Title: Proteome of acetate-tolerized Pseudomonas putida isolate 5H grown on glucose [1-234 of 1878]

Isolate 5H was recovered from a Pseudomonas putida KT2440 strain lacking its isoprenol degradation genes (PP_2675, PP_2676) after mutagenic selection for growth on acetate in the presence of inhibitory isoprenol. The isolate was grown in M9 minimal medium with glucose as sole carbon source and its whole-cell proteins measured by label-free mass spectrometry.

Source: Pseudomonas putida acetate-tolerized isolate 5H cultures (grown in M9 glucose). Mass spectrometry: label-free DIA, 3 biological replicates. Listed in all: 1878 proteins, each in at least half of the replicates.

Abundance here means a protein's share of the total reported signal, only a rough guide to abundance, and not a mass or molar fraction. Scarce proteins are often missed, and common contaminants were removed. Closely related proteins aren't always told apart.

tufB (Elongation factor Tu-B) [Q88QN7]: 3.3%; fusA (Elongation factor G 1) [Q88QN8]: 1.4%; groEL (Chaperonin GroEL) [Q88N55]: 1.1%; rpsA (30S ribosomal protein S1) [Q88M03]: 1%; rpoC (DNA-directed RNA polymerase subunit beta') [Q88QP1]: 0.99%; atpD (ATP synthase subunit beta) [Q88BX4]: 0.95%; atpA (ATP synthase subunit alpha) [Q88BX2]: 0.94%; rpoB (DNA-directed RNA polymerase subunit beta) [Q88QP2]: 0.89%.
tsf (Elongation factor Ts) [Q88MH9]: 0.79%; rplA (Large ribosomal subunit protein uL1) [Q88QP4]: 0.78%; dnaK (Chaperone protein DnaK) [Q88DU2]: 0.76%; rplE (Large ribosomal subunit protein uL5) [Q88QM3]: 0.74%; rplB (Large ribosomal subunit protein uL2) [Q88QN2]: 0.71%; rplC (Large ribosomal subunit protein uL3) [Q88QN5]: 0.68%; PP_4012 (Isocitrate dehydrogenase, NADP-dependent, monomeric-type) [Q88FS1]: 0.68%; PP_1084 (Antioxidant, AhpC/Tsa family) [Q88NW9]: 0.67%.
aceE (Pyruvate dehydrogenase E1 component) [Q88QZ5]: 0.64%; sucC (Succinate--CoA ligase [ADP-forming] subunit beta) [Q88FB2]: 0.63%; rpsB (Small ribosomal subunit protein uS2) [Q88MI0]: 0.6%; rpsD (Small ribosomal subunit protein uS4) [Q88QL2]: 0.58%; oadA (Oxaloacetate decarboxylase, alpha subunit) [Q88C37]: 0.55%; acnB (Aconitate hydratase B) [Q88KF1]: 0.54%; rpsH (Small ribosomal subunit protein uS8) [Q88QM1]: 0.54%; rpsG (Small ribosomal subunit protein uS7) [Q88QN9]: 0.53%.
gltB (Glutamate synthase, large subunit) [Q88CV4]: 0.52%; rplI (Large ribosomal subunit protein bL9) [Q88DF1]: 0.52%; kgdA (2-oxoglutarate dehydrogenase, E1 component) [Q88FA9]: 0.51%; arcA (Arginine deiminase) [Q88P52]: 0.51%; carB (Carbamoyl phosphate synthase large chain) [Q88DU6]: 0.5%; lpdG (Dihydrolipoyl dehydrogenase) [Q88FB1]: 0.49%; rpsJ (Small ribosomal subunit protein uS10) [Q88QN6]: 0.49%; rplJ (Large ribosomal subunit protein uL10) [Q88QP3]: 0.47%.
kgdB (Dihydrolipoyllysine-residue succinyltransferase component of 2-oxoglutarate dehydrogenase complex) [Q88FB0]: 0.46%; tig (Trigger factor) [Q88KJ1]: 0.45%; ilvC (Ketol-acid reductoisomerase (NADP(+))) [Q88DZ0]: 0.45%; htpG (Chaperone protein HtpG) [Q88FB9]: 0.44%; sucD (Succinyl-CoA ligase) [Q88FB3]: 0.44%; purL (Phosphoribosylformylglycinamidine synthase) [Q88P16]: 0.44%; rpsC (Small ribosomal subunit protein uS3) [Q88QM9]: 0.44%; oprF (Outer membrane protein OprF) [Q88L46]: 0.43%.
pnp (Polyribonucleotide nucleotidyltransferase) [Q88DW0]: 0.43%; rpoA (DNA-directed RNA polymerase subunit alpha) [Q88QL1]: 0.43%; PP_1015 (Sugar ABC transporter, periplasmic sugar-binding protein) [Q88P38]: 0.42%; glnA (Glutamine synthetase) [Q88CY3]: 0.42%; maeB (Malic enzyme) [Q88CU5]: 0.42%; tolC (Agglutination protein) [Q88EE6]: 0.41%; rplP (Large ribosomal subunit protein uL16) [Q88QM8]: 0.41%; rpsI (Small ribosomal subunit protein uS9) [Q88N96]: 0.4%.
rplD (Large ribosomal subunit protein uL4) [Q88QN4]: 0.39%; rplY (Large ribosomal subunit protein bL25) [Q88PX7]: 0.38%; gap-2 (Glyceraldehyde-3-phosphate dehydrogenase) [Q88KZ0]: 0.37%; rplO (Large ribosomal subunit protein uL15) [Q88QL6]: 0.37%; rpsE (Small ribosomal subunit protein uS5) [Q88QL8]: 0.36%; accC-2 (Acetyl-CoA carboxylase, biotin carboxylase) [Q88C36]: 0.35%; rplM (Large ribosomal subunit protein uL13) [Q88N97]: 0.34%; rplS (Large ribosomal subunit protein bL19) [Q88MV3]: 0.33%.
argG (Argininosuccinate synthase) [P59604]: 0.33%; ppsA (Phosphoenolpyruvate synthase) [Q88L53]: 0.33%; gap-1 (Glyceraldehyde-3-phosphate dehydrogenase) [Q88P44]: 0.32%; nrdA (Ribonucleoside-diphosphate reductase) [Q88NM8]: 0.32%; rplU (Large ribosomal subunit protein bL21) [Q88Q10]: 0.32%; rpsF (Small ribosomal subunit protein bS6) [Q88DE8]: 0.32%; rne (Ribonuclease E) [Q88LM4]: 0.32%; rplK (Large ribosomal subunit protein uL11) [Q88QP5]: 0.31%.
rhlE (ATP-dependent RNA helicase RhlE) [Q88D48]: 0.3%; eda (2-dehydro-3-deoxyphosphogluconate aldolase/4-hydroxy-2-oxoglutarate aldolase) [Q88P29]: 0.29%; infB (Translation initiation factor IF-2) [Q88DV7]: 0.29%; rpsK (Small ribosomal subunit protein uS11) [P59374]: 0.29%; aspS (Aspartate--tRNA(Asp/Asn) ligase) [Q88NJ4]: 0.29%; tyrB-1 (Aromatic-amino-acid aminotransferase) [Q88LG1]: 0.28%; rplF (Large ribosomal subunit protein uL6) [Q88QM0]: 0.28%; rplN (Large ribosomal subunit protein uL14) [Q88QM5]: 0.28%.
pgl (6-phosphogluconolactonase) [Q88P30]: 0.27%; oprB-1 (Porin B) [Q88P34]: 0.27%; nusA (Transcription termination/antitermination protein NusA) [Q88DV6]: 0.27%; aceF (Acetyltransferase component of pyruvate dehydrogenase complex) [Q88QZ6]: 0.27%; deaD (ATP-dependent RNA helicase DeaD) [Q88LR1]: 0.26%; gltA (Citrate synthase) [Q88FA4]: 0.26%; cysI (Sulphite reductase hemoprotein, beta subunit) [Q88KB9]: 0.26%; clpB (Chaperone protein ClpB) [Q88Q71]: 0.26%.
arcB (Ornithine carbamoyltransferase, catabolic) [Q88P53]: 0.26%; valS (Valine--tRNA ligase) [Q88P76]: 0.26%; edd (6-phosphogluconate dehydratase) [Q88P43]: 0.26%; rpsS (Small ribosomal subunit protein uS19) [Q88QN1]: 0.25%; PP_5044 (GTP-binding protein TypA/BipA) [Q88CY5]: 0.25%; PP_3095 (Chaperone-associated ATPase, putative) [Q88IA4]: 0.25%; rplV (Large ribosomal subunit protein uL22) [Q88QN0]: 0.25%; rplL (Large ribosomal subunit protein bL12) [P0A157]: 0.24%.
rplX (Large ribosomal subunit protein uL24) [Q88QM4]: 0.24%; purB (Adenylosuccinate lyase) [Q88FR7]: 0.24%; oprI (Outer membrane lipoprotein OprI) [Q88KG8]: 0.24%; glyA2 (Serine hydroxymethyltransferase 2) [Q88Q27]: 0.23%; PP_1786 (Glycosyl transferase, putative) [Q88LZ0]: 0.23%; sdhA (Succinate dehydrogenase flavoprotein subunit) [Q88FA7]: 0.23%; rpsU (Small ribosomal subunit protein bS21) [P0A165]: 0.23%; trpB (Tryptophan synthase beta chain) [Q88RP6]: 0.23%.
pal (Peptidoglycan-associated lipoprotein) [P0A138]: 0.22%; lysS (Lysine--tRNA ligase) [Q88MS3]: 0.22%; guaA (GMP synthase [glutamine-hydrolyzing]) [Q88P21]: 0.22%; serA (D-3-phosphoglycerate dehydrogenase) [Q88CM5]: 0.22%; atpF (ATP synthase subunit b) [Q88BX0]: 0.22%; PP_0897 (Fumarate hydratase, class I) [Q88PF3]: 0.22%; pykA (Pyruvate kinase) [Q88N54]: 0.22%; PP_4473 (Aspartate kinase) [Q88EI9]: 0.22%.
leuS (Leucine--tRNA ligase) [Q88DN1]: 0.22%; ilvB (Acetolactate synthase) [Q88DY8]: 0.22%; kguD (2-ketogluconate 6-phosphate reductase) [Q88HI1]: 0.21%; ilvD (Dihydroxy-acid dehydratase) [Q88CQ2]: 0.21%; rpsP (Small ribosomal subunit protein bS16) [Q88MV6]: 0.21%; PP_0913 (Imelysin-like domain-containing protein) [Q88PD7]: 0.21%; rpsQ (Small ribosomal subunit protein uS17) [Q88QM6]: 0.21%; eno (Enolase) [Q88MF9]: 0.21%.
rho (Transcription termination factor Rho) [Q88CG7]: 0.21%; PP_1018 (Sugar ABC transporter, ATP-binding subunit) [Q88P35]: 0.2%; katG (Catalase-peroxidase) [Q88GQ0]: 0.2%; metK (S-adenosylmethionine synthase) [Q88D60]: 0.2%; ndk (Nucleoside diphosphate kinase) [Q88PK1]: 0.2%; cysNC (Sulfate adenylyltransferase subunit 1) [Q88NA8]: 0.2%; leuA (2-isopropylmalate synthase) [Q88P28]: 0.2%; alaS (Alanine--tRNA ligase) [Q88EI8]: 0.2%.
leuB (3-isopropylmalate dehydrogenase) [Q88LE5]: 0.2%; rplT (Large ribosomal subunit protein bL20) [Q88K24]: 0.2%; purH (Bifunctional purine biosynthesis protein PurH) [Q88DK3]: 0.19%; prs (Ribose-phosphate pyrophosphokinase) [Q88PX6]: 0.19%; PP_3091 (ImcF-like family protein) [Q88IA8]: 0.19%; zwf-1 (Glucose-6-phosphate 1-dehydrogenase) [Q88P31]: 0.19%; PP_3839 (Alcohol dehydrogenase, zinc-containing) [Q88G86]: 0.19%; PP_3099 (Uricase/urate oxidase) [Q88IA0]: 0.19%.
atpG (ATP synthase gamma chain) [Q88BX3]: 0.18%; purA (Adenylosuccinate synthetase) [Q88DD8]: 0.18%; rplW (Large ribosomal subunit protein uL23) [Q88QN3]: 0.18%; PP_0674 (ABC transporter, ATP-binding protein) [Q88Q24]: 0.18%; PP_2928 (Saccharopine dehydrogenase) [Q88IS1]: 0.18%; gmd (GDP-mannose 4,6-dehydratase) [Q88LX8]: 0.18%; fpr (Ferredoxin--NADP reductase) [Q88MD5]: 0.18%; ileS (Isoleucine--tRNA ligase) [Q88Q92]: 0.18%.
pheT (Phenylalanine--tRNA ligase beta subunit) [Q88K22]: 0.18%; gyrA (DNA gyrase subunit A) [Q88M08]: 0.18%; pyrG (CTP synthase) [Q88MG1]: 0.17%; rpsM (Small ribosomal subunit protein uS13) [Q88QL3]: 0.17%; davD (Glutarate-semialdehyde dehydrogenase) [Q88RC0]: 0.17%; thiC (Phosphomethylpyrimidine synthase) [Q88DA5]: 0.17%; PP_4202 (Electron transfer flavoprotein, beta subunit) [Q88F96]: 0.17%; hupB (DNA-binding protein HU-beta) [Q88KI7]: 0.17%.
nuoG (NADH-quinone oxidoreductase subunit G) [Q88FH2]: 0.17%; gltD (Glutamate synthase, small subunit) [Q88CV5]: 0.17%; rpmA (Large ribosomal subunit protein bL27) [Q88Q09]: 0.17%; mmsA-2 (Methylmalonate semialdehyde dehydrogenase) [Q88E01]: 0.16%; leuC (3-isopropylmalate dehydratase large subunit) [Q88LE8]: 0.16%; PP_4201 (Electron transfer flavoprotein, alpha subunit) [Q88F97]: 0.16%; fda (Fructose-1,6-bisphosphate aldolase) [Q88D67]: 0.16%; tufA (Elongation factor Tu-A) [Q88QP8]: 0.16%.
icd (Isocitrate dehydrogenase) [Q88FS2]: 0.16%; murA (UDP-N-acetylglucosamine 1-carboxyvinyltransferase) [Q88P88]: 0.16%; ahpC (Alkyl hydroperoxide reductase, C subunit) [Q88K52]: 0.15%; proS (Proline--tRNA ligase) [Q88NK2]: 0.15%; glyS (Glycine--tRNA ligase beta subunit) [Q88RR9]: 0.15%; rpmC (Large ribosomal subunit protein uL29) [Q88QM7]: 0.15%; nuoC (NADH-quinone oxidoreductase subunit C/D) [Q88FH5]: 0.15%; rplR (Large ribosomal subunit protein uL18) [Q88QL9]: 0.15%.
adk (Adenylate kinase) [P0A136]: 0.15%; PP_3379 (Epimerase KguE, putative) [Q88HH8]: 0.15%; rpsL (Small ribosomal subunit protein uS12) [Q88QP0]: 0.15%; clpX (ATP-dependent Clp protease ATP-binding subunit ClpX) [Q88KI9]: 0.15%; rplQ (Large ribosomal subunit protein bL17) [Q88QL0]: 0.15%; secA (Protein translocase subunit SecA) [Q88N69]: 0.15%; accC-1 (Acetyl-CoA carboxylase, biotin carboxylase) [Q88QD6]: 0.15%; rpmB (Large ribosomal subunit protein bL28) [Q88C99]: 0.15%.
PP_0397 (Protein kinase) [Q88QU0]: 0.15%; iscS (Cysteine desulfurase IscS) [Q88PK8]: 0.15%; davT (5-aminovalerate aminotransferase DavT) [Q88RB9]: 0.15%; tktA (Transketolase) [Q88D62]: 0.15%; infC (Translation initiation factor IF-3) [Q88K26]: 0.14%; groES (Co-chaperonin GroES) [Q88N56]: 0.14%; PP_2080 (NAD-specific glutamate dehydrogenase) [Q88L55]: 0.14%; sodB (Superoxide dismutase [Fe]) [Q88PD5]: 0.14%.
PP_4037 (Glutamate synthase, small subunit, putative) [Q88FQ1]: 0.14%; pgk (Phosphoglycerate kinase) [Q88D64]: 0.14%; oprD (Porin D) [Q88NK1]: 0.14%; acpP (Acyl carrier protein) [Q88LL5]: 0.14%; lon-2 (Lon protease) [Q88KI8]: 0.14%; thrC (Threonine synthase) [Q88MU7]: 0.14%; PP_0545 (Aldehyde dehydrogenase family protein) [Q88QE9]: 0.14%; efp (Elongation factor P) [Q88LS0]: 0.14%.
ftsZ (Cell division protein FtsZ) [Q59692]: 0.14%; cynT (Carbonic anhydrase) [Q88RM9]: 0.13%; ppiB (Peptidyl-prolyl cis-trans isomerase) [Q88IU6]: 0.13%; gyrB (DNA gyrase subunit B) [Q88RW6]: 0.13%; guaB (Inosine-5'-monophosphate dehydrogenase) [Q88P22]: 0.13%; PP_4034 (N-carbamoyl-beta-alanine amidohydrolase, putative) [Q88FQ3]: 0.13%; metG (Methionine--tRNA ligase) [Q88NV7]: 0.13%; PP_2006 (Protein OrfX2/OrfX3/P47 domain-containing protein) [Q88LC9]: 0.13%.
rpsT (Small ribosomal subunit protein bS20) [Q88Q95]: 0.13%; hslU (ATP-dependent protease ATPase subunit HslU) [Q88D27]: 0.13%; fabB (3-oxoacyl-(Acyl-carrier-protein) synthase I) [Q88FC3]: 0.13%; rpsR (Small ribosomal subunit protein bS18) [Q88DE9]: 0.13%; ilvE (Branched-chain-amino-acid aminotransferase) [Q88H54]: 0.13%; potF-2 (Putrescine ABC transporter, periplasmic putrescine-binding protein) [Q88CJ9]: 0.13%; rpoD (RNA polymerase sigma factor RpoD) [Q88QU7]: 0.13%; pepN (Aminopeptidase N) [Q88LB8]: 0.12%.
PP_1099 (Cold-shock domain family protein) [Q88NV5]: 0.12%; hisD (Histidinol dehydrogenase) [P59400]: 0.12%; dapD (2,3,4,5-tetrahydropyridine-2,6-dicarboxylate N-succinyltransferase) [Q88MP1]: 0.12%; leuD (3-isopropylmalate dehydratase small subunit) [Q88LE7]: 0.12%; prlC (Oligopeptidase A) [Q88RN3]: 0.12%; carA (Carbamoyl phosphate synthase small chain) [Q88DU5]: 0.12%; oprQ (Outer membrane protein OprE3) [Q88R66]: 0.12%; argH (Argininosuccinate lyase) [P59618]: 0.12%.
ftsH (ATP-dependent zinc metalloprotease FtsH) [Q88DV1]: 0.12%; fabV (Enoyl-[acyl-carrier-protein] reductase [NADH]) [Q88E33]: 0.12%; purF (Amidophosphoribosyltransferase) [Q88LD5]: 0.12%; PP_3775 (Sarcosine oxidase, putative) [Q88GE9]: 0.12%; PP_1366 (Transcriptional regulator MvaT, P16 subunit) [Q88N50]: 0.12%; PP_1157 (Acetolactate synthase, catabolic, putative) [Q877U6]: 0.12%; rpsN (Small ribosomal subunit protein uS14) [Q88QM2]: 0.12%; argS (Arginine--tRNA ligase) [Q88CU1]: 0.12%.
pgi2 (Glucose-6-phosphate isomerase 2) [Q88DW7]: 0.12%; rapA (RNA polymerase-associated protein RapA) [Q88NR0]: 0.11%; mreB (Rod shape-determining protein MreB) [Q88PB7]: 0.11%; purM (Phosphoribosylformylglycinamidine cyclo-ligase) [Q88MA9]: 0.11%; hupN (DNA-binding protein HU, form N) [Q88P78]: 0.11%; thrS (Threonine--tRNA ligase) [Q88K27]: 0.11%; gpmI (2,3-bisphosphoglycerate-independent phosphoglycerate mutase) [Q88CX4]: 0.11%; sdhB (Succinate dehydrogenase, iron-sulfur protein) [Q88FA8]: 0.11%.
PP_1071 (Amino acid ABC transporter, periplasmic amino acid-binding protein) [Q88NY2]: 0.11%; ftsA (Cell division protein ftsA) [Q88N72]: 0.11%; frr (Ribosome-recycling factor) [Q88MH7]: 0.11%; braC (Branched-chain amino acid ABC transporter, periplasmic amino acid-binding protein) [Q88NR4]: 0.11%; suhB (Extragenic suppressor protein SuhB) [Q88PL2]: 0.11%; tyrB-2 (Aromatic-amino-acid aminotransferase) [Q88GX7]: 0.11%; gnuK (Gluconokinase) [Q88HE4]: 0.11%; proC-1 (Pyrroline-5-carboxylate reductase) [Q88GE6]: 0.11%.
pepA (Probable cytosol aminopeptidase) [Q88P73]: 0.11%; oprE (Porin E) [Q88R99]: 0.11%.

Ribosomal proteins, elongation factors and chaperones lead, with the TCA cycle and the glucose-uptake binding protein PP_1015 well represented. The outer membrane channel TolC is also among the more abundant proteins.